## Rattus norvegicus Mpp1 (55 kDa erythrocyte membrane protein)

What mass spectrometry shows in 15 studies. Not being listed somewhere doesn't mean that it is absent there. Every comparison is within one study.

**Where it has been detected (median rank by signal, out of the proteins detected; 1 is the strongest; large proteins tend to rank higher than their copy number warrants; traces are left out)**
  cerebellum molecular layer [rank 800 of 5100 (1 study)]
  cerebellar white matter [rank 930 of 4900 (1 study)]
  biotube graft [rank 840 of 1600 (1 study)]
  cochlea [rank 1100 of 2000 (1 study)]
  cerebral cortex [rank 1500 of 3900 (1 study)]
  spinal dorsal horn [rank 1100 of 1700 (1 study)]
  heart [rank 1800 of 4300 (2 studies, 1500 to 2100)]
  hippocampus [rank 2100 of 5200 (4 studies, 1700 to 2700)]
  visual cortex [rank 1300 of 1900 (1 study)]
  frontal cortex [rank 2600 of 6700 (1 study)]
  liver [rank 2000 of 3500 (1 study)]
  heart left ventricle [rank 2200 of 3400 (1 study)]